# Escherichia coli ytfE Iron-sulfur cluster repair protein YtfE

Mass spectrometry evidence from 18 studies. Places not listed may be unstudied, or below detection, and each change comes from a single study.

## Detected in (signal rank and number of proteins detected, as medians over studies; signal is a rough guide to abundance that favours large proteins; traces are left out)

* cultured cells [no. 1100 of 2000 (13 studies, middle half 630 to 1500)]
* cultured cells (Escherichia coli with Escherichia phage hildybeyeler) [no. 1600 of 2400 (1 study)]
* SNU-C5 cells (Homo sapiens with Escherichia coli) [no. 6300 of 9100 (1 study)]

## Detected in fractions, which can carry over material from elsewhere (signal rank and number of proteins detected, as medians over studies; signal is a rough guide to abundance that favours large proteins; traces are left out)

* cultured cells, extracellular vesicles [no. 190 of 750 (1 study)]

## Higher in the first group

* early stationary phase vs exponential phase, in Escherichia coli K-12 DH5α cells grown in M9LB medium: 1.7x (n=3)
* 2,2'-dipyridyl (iron chelation) vs no chelator, in tusA deletion, in Escherichia coli BW25113 cells grown anaerobically in LB with nitrate: 6.2x (n=3)

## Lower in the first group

* human serum vs RPMI medium, 2 h, in Escherichia coli clinical strain B36 cells: 7.4x (n=6)
* human serum vs RPMI medium, 2 h, in Escherichia coli clinical strain MS14384 cells: 8.4x (n=6)
* human serum vs RPMI medium, 2 h, in Escherichia coli clinical strain MS14387 cells: 11x (n=6)
* nitroxoline-resistant mutant M10 vs wild type, in Escherichia coli ATCC 25922 grown to early stationary phase in Mueller-Hinton broth: quantified only in wild type (n=4)
* recA deletion vs wild type, both treated with ciprofloxacin, in Escherichia coli ATCC 25922 cultures in LB medium: 2.8x (n=6)
* tusA deletion vs wild type, in Escherichia coli BW25113 cells grown anaerobically in LB with nitrate: 2.3x (n=3)
* mnmA deletion vs wild type, in Escherichia coli BW25113 cells grown anaerobically in LB with nitrate: 2.5x (n=3)
* stationary phase (22 h) vs exponential phase (3 h), in Escherichia coli BLR(DE3) cells grown in Luria Bertani broth: 3x (n=5)

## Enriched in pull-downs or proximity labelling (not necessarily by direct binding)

* probe 1 (100 µM) vs DMSO, in Escherichia coli cultures labelled with lipoic acid probe and enriched on avidin beads: 2.2x (n=4)

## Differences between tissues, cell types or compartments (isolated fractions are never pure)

* outer membrane vesicles vs parent whole bacteria, in Escherichia coli cultured cells: 14x higher (n=3)